## Fancg (Fanconi anemia group G protein homolog) in Mus musculus

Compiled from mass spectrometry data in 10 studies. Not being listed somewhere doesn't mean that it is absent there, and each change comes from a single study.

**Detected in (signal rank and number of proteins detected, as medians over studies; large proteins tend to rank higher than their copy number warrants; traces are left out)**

• cultured microglia: no. 2600 of 7000 (1 study)
• immortalized macrophages: no. 3100 of 4900 (1 study)
• IMG microglial cells: no. 4900 of 8100 (1 study)
• MIN6 cells: no. 5200 of 8300 (1 study)

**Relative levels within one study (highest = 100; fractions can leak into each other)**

• cultured microglia 100, BV-2 cells 1

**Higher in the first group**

• anti-IgM + anti-CD40 + IL-4 (40 h) vs naive, in B cells purified from lymph nodes of adult C57BL/6 mice: quantified only in IgM + CD40 + IL-4 (n=3)
• Psmb7 knockout vs ROSA control knockout, both stimulated with LPS, in RAW264.7-Dox-Cas9 mouse macrophage cells with Cas9 induced by doxycycline: 1.5× (n=3)

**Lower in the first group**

• Myc knockout vs control, in splenic follicular B cells from mice, sorted and activated in culture with anti-IgM and IL-4 for 24 h: quantified only in Control (n=3)
• rapamycin vs no rapamycin, both with anti-IgM + anti-CD40 + IL-4, in primary B cells from mouse lymph nodes, activated in culture: quantified only in IgM+CD40+IL-4 (n=3)
• Compound 27 Elovl1 inhibitor (7 days) vs vehicle, in membrane fraction of bone marrow cells from INR leukemic mice co-cultured with bone marrow endothelial cells: 2.1× (n=3)
• LPS (6 h) vs untreated, in immortalized mouse macrophages (wild type): 3.5× (n=3)
• LPS (24 h) vs untreated, in immortalized mouse macrophages (wild type): 3× (n=3)
• LPS (6 h) vs untreated, in MARCKS knockout cells, in immortalized mouse macrophages with CRISPR MARCKS knockout: 3× (n=3)
• LPS (24 h) vs untreated, in MARCKS knockout cells, in immortalized mouse macrophages with CRISPR MARCKS knockout: 3.2× (n=3)
• LPS vs untreated, in ROSA control knockout cells, in RAW264.7-Dox-Cas9 mouse macrophage cells with Cas9 induced by doxycycline: 2.9× (n=3)
• zygotene vs leptotene spermatocytes, in sorted male germ cells from mouse testis: 1.8× (n=3)

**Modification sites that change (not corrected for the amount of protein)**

• S15 phosphorylation (Q9EQR6): etoposide (0.5 µM, 4 h) vs untreated, in mouse embryonic stem cells grown in SILAC medium: 5.6× higher (n=2)
• S2 phosphorylation (Q9EQR6): JAK2 V617F vs wild-type JAK2, both untreated, in mouse Ba/F3 pro-B cells expressing JAK2: 2× lower (n=4)
• S3 phosphorylation (Q9EQR6): JAK2 V617F vs wild-type JAK2, both untreated, in mouse Ba/F3 pro-B cells expressing JAK2: 2.6× lower (n=4)